== Proteins captured by a C8-linked quercetin probe from Rudbeckia hirta petal microsomes with periodate activation ==

A biotinylated probe carrying quercetin linked through its C8 position (Q8) was incubated with Rudbeckia hirta petal microsomes, and the mixture was compared with a probe-free control. Periodate oxidation turns quercetin's catechol ring into an ortho-quinone that can react with nucleophilic amino acids. This lets the probe covalently trap proteins that bind flavonols, which are then recovered with streptavidin beads. The study sought enzymes that add hydroxyl groups to ring A of quercetin, which produces the UV-absorbing petal pigments of the daisy family.

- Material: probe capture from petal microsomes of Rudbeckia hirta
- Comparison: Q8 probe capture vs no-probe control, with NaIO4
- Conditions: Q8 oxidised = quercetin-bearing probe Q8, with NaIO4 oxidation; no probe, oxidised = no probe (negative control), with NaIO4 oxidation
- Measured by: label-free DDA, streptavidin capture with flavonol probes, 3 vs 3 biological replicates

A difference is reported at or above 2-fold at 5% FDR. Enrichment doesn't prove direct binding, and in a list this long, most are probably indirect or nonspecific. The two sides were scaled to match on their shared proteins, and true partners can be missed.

Of 662 proteins compared, 301 were enriched.

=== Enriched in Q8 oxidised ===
Putative acetoacetyl-CoA thiolase 2 (HannXRQ_Chr11g0329391) [A0A251T8W6]: 76-fold; Catechol oxidase (HannXRQ_Chr11g0330251) [A0A251T9H9]: 74-fold; Putative NAP57-like protein (NAP57) [A0A251SJ31]: 60-fold; Uncharacterized protein (PDIA6) [A0A251TLM9]: 39-fold; Putative adenosine kinase 2 (ADK2) [A0A251SPK4]: 32-fold; Calreticulin (CRT3) [A0A251UEW6]: 31-fold; Terpene cyclase/mutase family member (BAMS) [A0A251V048]: 29-fold; Catalase (CATA3) [Q9M503]: 23-fold; Putative translocon at the inner envelope membrane of chloroplasts (ATTIC110) [A0A251U6H0]: 21-fold; Clustered mitochondria protein homolog (HannXRQ_Chr01g0017271) [A0A251VPA9]: 21-fold; Putative NADP-dependent glyceraldehyde-3-phosphate dehydrogenase (GAPN) [A0A251V667]: 21-fold; Ribulose bisphosphate carboxylase large chain (cbbL) [A0A1Y3BUS3]: 20-fold; Putative alanine aminotransferase 2 (ALAAT2) [A0A251T0P6]: 19-fold; Putative EF-hand domain pair (HannXRQ_Chr08g0224741) [A0A251U735]: 18-fold; Glyceraldehyde-3-phosphate dehydrogenase (G3PA) [A0A251RRT4]: 18-fold; Nucleoside diphosphate kinase (HannXRQ_Chr17g0534831) [A0A251RKY6]: 18-fold; Fructose-bisphosphate aldolase (HannXRQ_Chr01g0028911) [A0A251VS40]: 17-fold; Putative myosin heavy chain-related protein (HannXRQ_Chr03g0082951) [A0A251VA59]: 16-fold; Putative binding protein (CSI1) [A0A251SAF6]: 15-fold; Putative chaperone protein htpG family protein (SHD) [A0A251SNA8]: 14-fold; Putative leucine-rich repeat protein, plant-type (HannXRQ_Chr13g0403971) [A0A251STK0]: 14-fold; protein disulfide-isomerase (PDI23) [A0A251SEK7]: 14-fold; Putative transducin/WD40 repeat-like superfamily protein (HannXRQ_Chr15g0468281) [A0A251S5G8]: 14-fold; Malate dehydrogenase (MDHG) [A0A251SLN4]: 13-fold; Transmembrane protein (HannXRQ_Chr12g0363531) [A0A251T155]: 13-fold; Ribulose bisphosphate carboxylase small chain (HannXRQ_Chr17g0563041) [A0A251RTC9]: 12-fold; Protein RETICULATA-related protein (HannXRQ_Chr13g0401161) [A0A251SS69]: 12-fold.
Putative SNARE-like superfamily protein (HannXRQ_Chr02g0046821) [A0A251VFW8]: 12-fold; Dihydrolipoamide acetyltransferase component of pyruvate dehydrogenase complex (HannXRQ_Chr02g0058711) [A0A251VLL2]: 12-fold; Putative tetratricopeptide repeat (TPR)-containing protein (HannXRQ_Chr10g0314931) [A0A251TSC3]: 11-fold; Putative citrate synthase (HannXRQ_Chr05g0146041) [A0A251UPH3]: 11-fold; V-type proton ATPase subunit C (DET3) [A0A251S2T6]: 11-fold; Putative AAA-type ATPase family protein (NSF) [A0A251SD52]: 9.8-fold; Clathrin heavy chain (HannXRQ_Chr08g0221871) [A0A251U5B3]: 9.4-fold; Hexosyltransferase (GAUT7) [A0A251S4K2]: 9.3-fold; 40S ribosomal protein S21 (RS21) [A0A251VDV2]: 9.3-fold; Putative photosystem I reaction center subunit III protein (PSAF) [A0A251RTH3]: 9-fold; Putative acyl-CoA dehydrogenase (IBR3) [A0A251RLP0]: 8.8-fold; Beta-hexosaminidase (HEXO3) [A0A251SL68]: 8.5-fold; Putative integrin-linked protein kinase family (HannXRQ_Chr04g0113231) [A0A251UZ21]: 8.3-fold; Putative PDI-like 1-4 (ATPDIL1-4) [A0A251VMJ9]: 8.2-fold; Putative glycosyl hydrolase family protein (HannXRQ_Chr07g0197071) [A0A251UET8]: 8.1-fold; Galactose-binding-like domain superfamily (HannXRQ_Chr10g0304501) [A0A251TMH2]: 8.1-fold; Putative transcription factor TFIIE, alpha subunit (HannXRQ_Chr02g0055261) [A0A251VI70]: 8.1-fold; Putative phytoene dehydrogenase, chloroplastic/chromoplastic (CRTI) [A0A251SDL9]: 8-fold; Putative B-S glucosidase 44 (BGLU44) [A0A251VAJ5]: 7.7-fold; Putative degP protease 1 (DEGP1) [A0A251TXU5]: 7.2-fold; Chlorophyll a-b binding protein, chloroplastic (HannXRQ_Chr11g0326521) [A0A251T8X7]: 7.1-fold; Cytochrome b6-f complex iron-sulfur subunit (HannXRQ_Chr13g0407301) [A0A251SWI3]: 6.9-fold; 26S proteasome non-ATPase regulatory subunit 2 homolog (RPN1A) [A0A251RMR4]: 6.8-fold; Myosin heavy chain-related protein (HannXRQ_Chr17g0538701) [A0A251RLZ4]: 6.7-fold; Methyltransferase (SMT1) [A0A251RT49]: 6.7-fold; Putative transducin family protein / WD-40 repeat family protein (HannXRQ_Chr06g0178531) [A0A251UJP9]: 6.6-fold; Putative Sec24-like transport protein (SC24B) [A0A251UI92]: 6.5-fold.
Putative photosystem II stability/assembly factor (P2SAF) [A0A251RNK1]: 6.5-fold; Chlorophyll a-b binding protein, chloroplastic (CB23) [A0A251V9V2]: 6.4-fold; Putative polyketide synthase, type III, Thiolase-like protein (HannXRQ_Chr04g0106111) [A0A251UXZ3]: 6.3-fold; MPBQ/MSBQ methyltransferase 1 (MT-1) [Q2XV89]: 6.2-fold; Putative peroxisomal 3-ketoacyl-CoA thiolase 3 (PKT3) [A0A251VJB1]: 6.2-fold; Nascent polypeptide-associated complex subunit beta (BTF3) [A0A251V3I9]: 6.1-fold; Putative valine--tRNA ligase (SYVC) [A0A251SM21]: 6.1-fold; Putative dynamin central domain-containing protein (HannXRQ_Chr03g0093391) [A0A251VEG1]: 6-fold; Galactose-binding-like domain superfamily (HannXRQ_Chr01g0015821) [A0A251VPX1]: 5.9-fold; Putative eukaryotic translation initiation factor 2 gamma subunit (EIF2GAMMA) [A0A251TBS4]: 5.7-fold; O-fucosyltransferase family protein (HannXRQ_Chr03g0074961) [A0A251V6Y5]: 5.7-fold; Putative carrier protein (HannXRQ_Chr07g0198041) [A0A251UDC8]: 5.7-fold; 60S acidic ribosomal protein P0 (HannXRQ_Chr17g0567801) [A0A251RU43]: 5.6-fold; Putative transducin/WD40 repeat-like superfamily protein (HannXRQ_Chr14g0430631) [A0A251SE05]: 5.6-fold; 3-ketoacyl-CoA synthase (FDH) [A0A251TWL9]: 5.5-fold; Signal recognition particle subunit SRP68 (HannXRQ_Chr09g0273891) [A0A251TZV8]: 5.4-fold; Putative ATP-dependent zinc metalloprotease FTSH protein (FTSH) [A0A251SDT4]: 5.3-fold; Vacuolar proton pump subunit B (VATB1) [A0A251T837]: 5.2-fold; Peroxidase (PRXR1) [A0A251UL54]: 5.1-fold; Ent-kaurenoic acid oxidase (KAO1) [D8PJR6]: 5-fold; Putative geranylgeranyl diphosphate reductase protein (CHLP) [A0A251US85]: 5-fold; Putative hydroxyproline-rich glycoprotein family protein (HannXRQ_Chr14g0437961) [A0A251SG78]: 4.9-fold; Putative O-fucosyltransferase family protein (HannXRQ_Chr10g0311481) [A0A251TNA6]: 4.8-fold; Putative ARM repeat superfamily protein (TPLATE) [A0A251SJB9]: 4.8-fold; 40S ribosomal protein SA (RSSA) [A0A251SZF1]: 4.7-fold; Serine hydroxymethyltransferase (SHM4) [A0A251SFI7]: 4.6-fold; Putative CLUB (CLUB) [A0A251THL0]: 4.5-fold.
Putative T-complex protein 1 subunit alpha (TCPA) [A0A251T5U2]: 4.5-fold; Putative calcium-dependent protein kinase 6 (CDPK6) [A0A251UBA3]: 4.4-fold; 3-hydroxy-3-methylglutaryl coenzyme A synthase (HMCS1) [A0A251UFJ6]: 4.3-fold; Putative SH3 domain-containing protein (HannXRQ_Chr02g0040541) [A0A251VGA8]: 4.2-fold; Putative calcium-binding EF-hand family protein (HannXRQ_Chr01g0009091) [A0A251VM94]: 4.1-fold; NADPH-protochlorophyllide oxidoreductase (PORA) [A0A251TWA4]: 4.1-fold; Cytochrome f (petA) [A0A172W411]: 4.1-fold; Putative embryo defective protein (EMB140) [A0A251VAW8]: 4-fold; Putative aspartic proteinase (ASPRX) [A0A251SHZ3]: 4-fold; Pyrophosphate--fructose 6-phosphate 1-phosphotransferase subunit alpha (PFPA) [A0A251RZ00]: 4-fold; Putative nucleic acid-binding, OB-fold-like protein (HannXRQ_Chr14g0460711) [A0A251SNE0]: 4-fold; Putative splicing factor, putative (HannXRQ_Chr02g0058761) [A0A251VKM7]: 4-fold; Putative oxygen-evolving enhancer protein 2 protein (PSBP) [A0A251UVJ6]: 3.9-fold; GTP-binding nuclear protein (HannXRQ_Chr02g0050791) [A0A251VHX8]: 3.9-fold; Delta-aminolevulinic acid dehydratase (HEMB1) [A0A251RS68]: 3.9-fold; Annexin (HannXRQ_Chr15g0470901) [A0A251S6F0]: 3.8-fold; Putative cupredoxin superfamily protein (LPR2) [A0A251SBL0]: 3.8-fold; Putative RNA helicase, ATP-dependent DEAH box, HrpB-type (HannXRQ_Chr01g0024561) [A0A251VS60]: 3.8-fold; Putative mitochondrial 2-oxoglutarate/malate carrier protein (M2OM) [A0A251SGK4]: 3.8-fold; Peptidyl-prolyl cis-trans isomerase (HannXRQ_Chr08g0229391) [A0A251U7G3]: 3.8-fold; Lysine--tRNA ligase (SYK) [A0A251TTT3]: 3.7-fold; Putative metacaspase 4 (AtMC4) [A0A251S559]: 3.7-fold; Putative isopentenyl-diphosphate Delta-isomerase II (IDI2) [A0A251UUD2]: 3.7-fold; Putative lycopene beta/epsilon cyclase protein (LUT2) [A0A251V369]: 3.7-fold; Putative S-crystallin (HannXRQ_Chr13g0394201) [A0A251ST54]: 3.7-fold; Eukaryotic translation initiation factor 3 subunit A (EIF3A) [A0A251TT52]: 3.6-fold; Malate dehydrogenase (HannXRQ_Chr02g0043601) [A0A251VH41]: 3.6-fold.
Coatomer subunit beta (HannXRQ_Chr04g0094101) [A0A251UUX5]: 3.6-fold; Putative DNA-directed RNA polymerase RPB5 subunit, eukaryote/virus (HannXRQ_Chr09g0259961) [A0A251TW81]: 3.6-fold; Uncharacterized protein (AGO1A) [A0A251RUP6]: 3.6-fold; Beta-adaptin-like protein (HannXRQ_Chr13g0416041) [A0A251SVW3]: 3.5-fold; Pyruvate dehydrogenase E1 component subunit alpha (HannXRQ_Chr13g0426481) [A0A251SY66]: 3.5-fold; Putative DNAJ heat shock N-terminal domain-containing protein (ATERDJ3A) [A0A251T668]: 3.5-fold; Putative glutamyl/glutaminyl-tRNA synthetase, class Ic (HannXRQ_Chr03g0071281) [A0A251V6Z5]: 3.5-fold; T-complex protein 1 subunit eta (HannXRQ_Chr12g0378161) [A0A251T3X2]: 3.5-fold; Putative translationally-controlled tumor protein (TCTP) [A0A251RLY7]: 3.5-fold; Putative ketose-bisphosphate aldolase class-II family protein (HannXRQ_Chr17g0559181) [A0A251RS64]: 3.4-fold; DNA-directed RNA polymerase subunit beta (NRPA2) [A0A251V1L8]: 3.3-fold; NADPH-protochlorophyllide oxidoreductase (POR) [A0A251UT40]: 3.3-fold; Putative EF-hand domain pair (HannXRQ_Chr14g0429131) [A0A251SE77]: 3.3-fold; Putative ribosomal protein S5/Elongation factor G/III/V family protein (LOS1) [A0A251T9L1]: 3.3-fold; Glyceraldehyde-3-phosphate dehydrogenase (G3PB) [A0A251UPZ5]: 3.2-fold; Uncharacterized protein (HannXRQ_Chr03g0066801) [A0A251V4U9]: 3.2-fold; Putative BURP domain-containing protein (RD22) [A0A251VS85]: 3.2-fold; Glyceraldehyde-3-phosphate dehydrogenase (G3PC) [A0A251RUY3]: 3.2-fold; Putative nucleolar protein (NOP56) [A0A251URK4]: 3.1-fold; ATP-dependent 6-phosphofructokinase (PFK7) [A0A251V904]: 3.1-fold; Uncharacterized protein (PDF1) [A0A251U3I4]: 3-fold; Glyceraldehyde-3-phosphate dehydrogenase (HannXRQ_Chr08g0207371) [A0A251U0Y5]: 3-fold; 40S ribosomal protein S27 (ARS27A) [A0A251U1Q6]: 3-fold; Putative SGNH hydrolase-type esterase domain-containing protein (HannXRQ_Chr16g0504391) [A0A251RWP4]: 3-fold; Putative acid phosphatase, class B-like, HAD-like domain protein (HannXRQ_Chr09g0276191) [A0A251U209]: 2.9-fold; Putative small GTPase superfamily, Ran GTPase, P-loop containing nucleoside triphosphate hydrolase (HannXRQ_Chr06g0167221) [A0A251UFB1]: 2.8-fold; Putative V-type proton ATPase catalytic subunit A (VATA) [A0A251TNB0]: 2.8-fold.
Putative ADP,ATP carrier protein (HannXRQ_Chr10g0303361) [A0A251TM72]: 2.7-fold; 3-hydroxy-3-methylglutaryl coenzyme A synthase (MVA1) [A0A251VID0]: 2.7-fold; Putative translation initiation factor IF2/IF5 (HannXRQ_Chr10g0303571) [A0A251TM88]: 2.7-fold; Obg-like ATPase 1 (HannXRQ_Chr17g0564001) [A0A251RTQ8]: 2.7-fold; Putative proteasome component (PCI) domain-containing protein (HannXRQ_Chr10g0284121) [A0A251THA9]: 2.6-fold; Putative calnexin (CALX) [A0A251TQ42]: 2.6-fold; Putative regulatory particle triple-A ATPase 5A (RPT5A) [A0A251TAX4]: 2.6-fold; Putative chloroplast stem-loop binding protein of 41 kDa (CSP41A) [A0A251SMV0]: 2.6-fold; Putative argonaute family protein (AGO4) [A0A251SLC0]: 2.5-fold; Putative HOPM interactor 7 (ATMIN7) [A0A251S1C7]: 2.5-fold; H/ACA ribonucleoprotein complex subunit (HannXRQ_Chr07g0204461) [A0A251UDP7]: 2.5-fold; Putative pectinesterase inhibitor domain-containing protein (HannXRQ_Chr06g0178231) [A0A251UJX4]: 2.5-fold; Putative RNA-metabolising metallo-beta-lactamase family protein (HannXRQ_Chr03g0064991) [A0A251V5A8]: 2.5-fold; Putative tRNA synthetase beta subunit family protein (HannXRQ_Chr03g0078721) [A0A251V9S4]: 2.5-fold; Putative ADP,ATP carrier protein (ADT1) [A0A251RXF0]: 2.5-fold; Pyruvate kinase (HannXRQ_Chr01g0028101) [A0A251VSG2]: 2.5-fold; Ribosomal protein (HannXRQ_Chr14g0439821) [A0A251SGE3]: 2.5-fold; Dihydrolipoamide acetyltransferase component of pyruvate dehydrogenase complex (HannXRQ_Chr04g0107421) [A0A251UYB1]: 2.4-fold; Chlorophyll a-b binding protein, chloroplastic (LHCA3) [A0A251SCB2]: 2.4-fold; Putative cysteine synthase D1 (ATCYSD1) [A0A251U1W2]: 2.3-fold; 40S ribosomal protein S12 (HannXRQ_Chr09g0274481) [A0A251U0X9]: 2.3-fold; ATP synthase subunit alpha (atp1) [W0FGD1]: 2.3-fold; Putative luminal-binding protein (BIP) [A0A251RKM4]: 2.3-fold; Putative carotenoid 9,10(9',10')-cleavage dioxygenase 1 (CCD1) [A0A251RT58]: 2.3-fold; Protein kinase domain-containing protein (HannXRQ_Chr13g0410901) [A0A251STP4]: 2.3-fold; S-adenosylmethionine synthase (METK2) [A0A251UB67]: 2.2-fold; 40S ribosomal protein S12 (HannXRQ_Chr08g0235841) [A0A251U8Z6]: 2.2-fold.
Putative tripeptidyl peptidase ii (TPP2) [A0A251TLH4]: 2.1-fold; Putative N-alpha-acetyltransferase 15, NatA auxiliary subunit (NAA15) [A0A251SKL5]: 2.1-fold; Putative heat shock protein 70 family (HannXRQ_Chr04g0107061) [A0A251UZB2]: 2.1-fold; Transmembrane 9 superfamily member (HannXRQ_Chr03g0064521) [A0A251V5Q4]: 2-fold.

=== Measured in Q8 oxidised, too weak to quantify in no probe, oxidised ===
Putative oxygen-evolving enhancer protein 1 protein (PSBO) [A0A251TXD6]: 3/3 replicates; Acyl-coenzyme A oxidase (ACX1) [A0A251RWE9]: 3/3 replicates; Uncharacterized domain, di-copper centre (HannXRQ_Chr10g0306901) [A0A251TN65]: 3/3 replicates; V-type proton ATPase subunit H (HannXRQ_Chr13g0401211) [A0A251SSU7]: 3/3 replicates; Structural maintenance of chromosomes protein (TTN8) [A0A251VEN5]: 3/3 replicates; Adenosylhomocysteinase (SAHH2) [A0A251SAA5]: 3/3 replicates; Peptidyl-prolyl cis-trans isomerase (HannXRQ_Chr04g0109151) [A0A251V0W7]: 3/3 replicates; Ferredoxin--NADP reductase, chloroplastic (FENR1) [A0A251S450]: 3/3 replicates; Glycine cleavage system P protein (HannXRQ_Chr17g0538191) [A0A251RLQ4]: 3/3 replicates; Putative ERBB-3 BINDING PROTEIN 1 (EBP1) [A0A251UJZ0]: 3/3 replicates.
Fructose-bisphosphate aldolase (HannXRQ_Chr14g0432581) [A0A251SFD5]: 3/3 replicates; Putative thioredoxin-like fold, Thioredoxin domain protein (HannXRQ_Chr12g0380511) [A0A251T4I9]: 3/3 replicates; Putative glycosyl hydrolase family protein (HannXRQ_Chr02g0045011) [A0A251VFF5]: 3/3 replicates; S-(hydroxymethyl)glutathione dehydrogenase (HOT5) [A0A251UXN7]: 3/3 replicates; Fructose-bisphosphate aldolase (HannXRQ_Chr14g0441641) [A0A251SIH1]: 3/3 replicates; Protein ROOT HAIR DEFECTIVE 3 homolog (RHD3) [A0A251U1M3]: 3/3 replicates; Xylose isomerase (HannXRQ_Chr05g0136751) [A0A251UQ28]: 3/3 replicates; Putative chaperone protein dnaK2 (DNAK2) [A0A251USB3]: 3/3 replicates; Peptidyl-prolyl cis-trans isomerase (HannXRQ_Chr10g0298981) [A0A251TN81]: 3/3 replicates; Methylenetetrahydrofolate reductase (MTHR1) [A0A251V117]: 3/3 replicates.
Putative re-mRNA-processing-splicing factor 8A (SUS2) [A0A251UV35]: 3/3 replicates; Putative photosystem II PsbO, manganese-stabilising (HannXRQ_Chr02g0035541) [A0A251VE51]: 3/3 replicates; NADH-cytochrome b5 reductase (HannXRQ_Chr12g0356351) [A0A251SYF1]: 3/3 replicates; Putative peptidase M24, methionine aminopeptidase (HannXRQ_Chr12g0383151) [A0A251T580]: 3/3 replicates; Putative nascent polypeptide-associated complex (NAC), alpha subunit family protein (HannXRQ_Chr04g0111521) [A0A251UYL3]: 3/3 replicates; Annexin (ANNAT5) [A0A251VJK1]: 3/3 replicates; Methyltransferase (SMT2) [A0A251RMW4]: 3/3 replicates; Acyl-coenzyme A oxidase (ACX3) [A0A251RV50]: 3/3 replicates; Protein RETICULATA-related protein (HannXRQ_Chr01g0007781) [A0A251VLI5]: 3/3 replicates; Putative RNA-binding (RRM/RBD/RNP motifs) family protein (HannXRQ_Chr13g0390141) [A0A251SND5]: 3/3 replicates.
Calcium-transporting ATPase (HannXRQ_Chr11g0323171) [A0A251T6R9]: 3/3 replicates; Putative enoyl-CoA hydratase/isomerase family (AIM1) [A0A251SYI3]: 3/3 replicates; Putative leucine-rich repeat (LRR) family protein (HannXRQ_Chr13g0407051) [A0A251STF3]: 3/3 replicates; Putative peptidyl-prolyl cis-trans isomerase protein (TLP40) [A0A251RQT3]: 3/3 replicates; Putative alanine-2-oxoglutarate aminotransferase 2 (AOAT2) [A0A251U202]: 3/3 replicates; Putative subtilisin-like serine protease 2 (SLP2) [A0A251T750]: 3/3 replicates; Eukaryotic translation initiation factor 3 subunit B (EIF3B) [A0A251TBB2]: 3/3 replicates; Putative class II aminoacyl-tRNA and biotin synthetases superfamily protein (HannXRQ_Chr11g0342691) [A0A251TEY7]: 3/3 replicates; Putative nascent polypeptide-associated complex subunit alpha-like protein 3 (NACA3) [A0A251VP43]: 3/3 replicates; NADPH--cytochrome P450 reductase (NCPR) [A0A251TWD5]: 3/3 replicates.
Putative 30S ribosomal protein S1 protein (RR1) [A0A251TFL2]: 3/3 replicates; RudF6H_K8_for_neu_pYES: 3/3 replicates; Phenylalanine ammonia-lyase (PALY) [A0A251VH89]: 3/3 replicates; Cysteine synthase (CYSK) [A0A251TIU9]: 3/3 replicates; Putative plastid transcriptionally active 3 (PTAC3) [A0A251SFD8]: 3/3 replicates; Glycine-rich protein (HannXRQ_Chr14g0448551) [A0A251SK99]: 3/3 replicates; Putative thylakoid lumenal 29 kDa protein (TL29) [A0A251UTH3]: 3/3 replicates; Putative enoyl-CoA hydratase/isomerase A (ECHIA) [A0A251TEB1]: 3/3 replicates; Glutamate decarboxylase (GAD) [A0A251UD22]: 3/3 replicates; Putative D-aminoacid aminotransferase-like PLP-dependent enzymes superfamily protein (HannXRQ_Chr02g0037091) [A0A251VDG5]: 3/3 replicates.
Putative chromatin remodeling factor17 (CHR17) [A0A251V8H6]: 3/3 replicates; Putative alpha/Beta hydrolase fold protein (HannXRQ_Chr17g0534251) [A0A251RLA0]: 3/3 replicates; Putative disproportionating enzyme 2 (DPE2) [A0A251UI25]: 3/3 replicates; Putative aldehyde dehydrogenase 11A3 (ALDH11A3) [A0A251VAN6]: 3/3 replicates; Putative heat shock protein 70 (Hsp 70) family protein (HannXRQ_Chr17g0541391) [A0A251RP30]: 3/3 replicates; Eukaryotic translation initiation factor 3 subunit L (HannXRQ_Chr08g0236271) [A0A251U9B0]: 3/3 replicates; Amine oxidase (PAOX) [A0A251RX68]: 3/3 replicates; Putative ribosomal protein L18/L5, Ribosomal protein L5 eukaryotic/L18 archaeal (HannXRQ_Chr01g0010541) [A0A251VMW3]: 3/3 replicates; Catechol oxidase (HannXRQ_Chr11g0330211) [A0A251T8E6]: 3/3 replicates; Putative ATPase, AAA-type, core (HannXRQ_Chr11g0350361) [A0A251TDI1]: 3/3 replicates.
Putative thioredoxin-like fold protein (HannXRQ_Chr12g0380501) [A0A251T6C4]: 3/3 replicates; Protein disulfide-isomerase (ATPDIL1-3) [A0A251UBV3]: 3/3 replicates; Putative alcohol dehydrogenase superfamily, zinc-type (HannXRQ_Chr14g0444401) [A0A251SHK7]: 3/3 replicates; Putative bifunctional polymyxin resistance protein, ArnA (HannXRQ_Chr03g0092631) [A0A251SXU2]: 3/3 replicates; Calreticulin (CRT1b) [A0A251V709]: 3/3 replicates; Putative cobalamin-independent methionine synthase (HannXRQ_Chr07g0197131) [A0A251UD42]: 3/3 replicates; Glutathione peroxidase (GPX4) [A0A251UHZ3]: 3/3 replicates; Glutamine synthetase (GLNA2) [A0A251SZB9]: 3/3 replicates; Putative ATPase, AAA-type, core (HannXRQ_Chr17g0559211) [A0A251RS16]: 3/3 replicates; Diphosphomevalonate decarboxylase (HannXRQ_Chr11g0342191) [A0A251TBE0]: 3/3 replicates.
Putative crotonase superfamily (HannXRQ_Chr13g0420031) [A0A251SWZ5]: 3/3 replicates; Putative heat shock protein 70 family (HannXRQ_Chr03g0083681) [A0A251VA77]: 3/3 replicates; Putative recF/RecN/SMC (HannXRQ_Chr06g0181541) [A0A251UJ55]: 3/3 replicates; Xyloglucan endotransglucosylase/hydrolase (EXGT-A4) [A0A251RMA6]: 3/3 replicates; Putative photosystem II 22 kDa protein (PSBS) [A0A251VK72]: 3/3 replicates; Putative ARP protein (REF) (HannXRQ_Chr16g0508451) [A0A251RY46]: 3/3 replicates; Glycine cleavage system P protein (HannXRQ_Chr13g0410471) [A0A251SVC1]: 3/3 replicates; Putative NAD(P)-binding domain-containing protein (HannXRQ_Chr14g0453831) [A0A251SKP0]: 3/3 replicates; Trafficking protein particle complex subunit (HannXRQ_Chr02g0054141) [A0A251VJ70]: 3/3 replicates; Putative C2 domain, Armadillo-type fold protein (HannXRQ_Chr14g0445551) [A0A251SI66]: 3/3 replicates.
Putative lipoxygenase (HannXRQ_Chr02g0056551) [A0A251VIE6]: 3/3 replicates; Putative TRS120-like protein (TRS120) [A0A251RYC9]: 3/3 replicates; Uricase (URIC) [A0A251VHV2]: 3/3 replicates; Peptidylprolyl isomerase (PAS1) [A0A251UHS9]: 3/3 replicates; Acyl-[acyl-carrier-protein] desaturase (STAD) [A0A251TCT9]: 3/3 replicates; Putative alcohol dehydrogenase superfamily, zinc-type (HannXRQ_Chr06g0167871) [A0A251UFH6]: 3/3 replicates; Putative phosphoinositide phosphatase family protein (RHD4) [A0A251SBC0]: 3/3 replicates; Putative pyruvate decarboxylase 1 (PDC1) [A0A251SBK9]: 3/3 replicates; Phytochrome (PHYB) [A0A251VT74]: 3/3 replicates; Putative P58IPK-like protein (ATP58IPK) [A0A251UBE9]: 3/3 replicates.
Putative major sperm protein (MSP) domain, Vesicle-associated membrane-protein-associated protein (HannXRQ_Chr13g0417481) [A0A251SX35]: 3/3 replicates; Methyltransferase (ERD3) [A0A251VAG0]: 3/3 replicates; Dihydrolipoyl dehydrogenase (HannXRQ_Chr16g0513481) [A0A251RZ58]: 3/3 replicates; Putative AMP-dependent synthetase and ligase family protein (LACS4) [A0A251VAI6]: 3/3 replicates; Putative tetratricopeptide repeat (TPR)-like superfamily protein (HannXRQ_Chr10g0311241) [A0A251TNV4]: 3/3 replicates; Putative betaine aldehyde dehydrogenase protein (BADH) [A0A251URZ3]: 3/3 replicates; Putative S-adenosyl-L-methionine-dependent methyltransferases superfamily protein (HannXRQ_Chr03g0088381) [A0A251VAX6]: 3/3 replicates; Isocitrate dehydrogenase (IDHC) [A0A251UA11]: 3/3 replicates; Putative non-intrinsic ABC protein 8 (ATNAP8) [A0A251SB06]: 3/3 replicates; Uncharacterized protein (HannXRQ_Chr15g0469321) [A0A251S6H7]: 3/3 replicates.
Putative FASCICLIN-like arabinogalactan 1 (FLA1) [A0A251U8D0]: 3/3 replicates; Glutamine synthetase (HannXRQ_Chr16g0532801) [A0A251S4H3]: 3/3 replicates; Pyruvate dehydrogenase E1 component subunit beta (HannXRQ_Chr12g0362361) [A0A251T011]: 3/3 replicates; Pectin acetylesterase (HannXRQ_Chr09g0249991) [A0A251TUP1]: 3/3 replicates; Pectate lyase (HannXRQ_Chr08g0208481) [A0A251U280]: 3/3 replicates; Putative peptidase M1 family protein (HannXRQ_Chr13g0416311) [A0A251SV21]: 3/3 replicates; Putative villin 3 (VLN3) [A0A251TH46]: 3/3 replicates; Putative leucine-rich repeat domain, L domain-like protein (HannXRQ_Chr03g0068311) [A0A251V5B5]: 3/3 replicates; Putative enolase 1 (ENO1) [A0A251UJ14]: 3/3 replicates; Putative FASCICLIN-like arabinogalactan 2 (FLA2) [A0A251V6Z4]: 3/3 replicates.
Pyruvate dehydrogenase E1 component subunit beta (PDH-E1BETA) [A0A251UZC1]: 3/3 replicates; Putative alpha-hydroxy acid dehydrogenase, FMN-dependent, Aldolase-type TIM barrel (HannXRQ_Chr09g0257521) [A0A251TWM2]: 3/3 replicates; Putative ILITYHIA (ILA) [A0A251UPG2]: 3/3 replicates; Putative photosystem I reaction center subunit XI protein (PSAL) [A0A251T0E4]: 3/3 replicates; Pectate lyase (HannXRQ_Chr07g0200811) [A0A251UCS6]: 3/3 replicates; Methyltransferase (HannXRQ_Chr12g0362601) [A0A251T1C5]: 3/3 replicates; Eukaryotic translation initiation factor 3 subunit G (EIF3G) [A0A251V459]: 3/3 replicates; Putative NADH-ubiquinone oxidoreductase (NDUS1) [A0A251UAE5]: 3/3 replicates; Ubiquitin carboxyl-terminal hydrolase (HannXRQ_Chr09g0276341) [A0A251U3M4]: 3/3 replicates; Glutamine synthetase (HannXRQ_Chr10g0310191) [A0A251TMX6]: 3/3 replicates.
Putative general control non-repressible 4 (ATGCN4) [A0A251U2R9]: 3/3 replicates; Putative eukaryotic aspartyl protease family protein (HannXRQ_Chr09g0247561) [A0A251TTN9]: 3/3 replicates; Putative DEAD-box ATP-dependent RNA helicase 6 (RH6) [A0A251UGC2]: 3/3 replicates; Putative small GTPase superfamily, ARF/SAR type, P-loop containing nucleoside triphosphate hydrolase (HannXRQ_Chr15g0464161) [A0A251S4C5]: 3/3 replicates; Putative glyoxysomal fatty acid beta-oxidation multifunctional protein MFP-a (MFPA) [A0A251TR72]: 3/3 replicates; Putative chaperone DnaJ (HannXRQ_Chr05g0162041) [A0A251UVE0]: 3/3 replicates; Putative ribosomal protein S5/Elongation factor G/III/V family protein (MEE5) [A0A251TSF9]: 3/3 replicates; Putative chloroplastic lipocalin (CHL) [A0A251SC59]: 3/3 replicates; Endoglucanase (ATGH9A1) [A0A251UXV6]: 3/3 replicates; Putative casein kinase II, alpha chain 2 (CKA2) [A0A251SGY9]: 3/3 replicates.
Phosphoribulokinase (HannXRQ_Chr03g0082041) [A0A251V9X3]: 3/3 replicates; Putative cellulose synthase, nucleotide-diphospho-sugar transferase (HannXRQ_Chr17g0535021) [A0A251RL43]: 3/3 replicates; Putative isopropyl malate isomerase large subunit 1 (IIL1) [A0A251VQU5]: 3/3 replicates; Methyltransferase (HannXRQ_Chr13g0421401) [A0A251SXA6]: 3/3 replicates; Putative crotonase (HannXRQ_Chr03g0061501) [A0A251V3G9]: 3/3 replicates.

Enrichment is dominated by an acetoacetyl-CoA thiolase, catechol oxidase and NAP57-like protein. These are followed by endoplasmic reticulum chaperones (calreticulin, protein disulfide-isomerases), catalase, glycolytic enzymes and plastid proteins. The spread of abundant proteins suggests much of the capture is nonselective. Protein names come from sunflower homologues.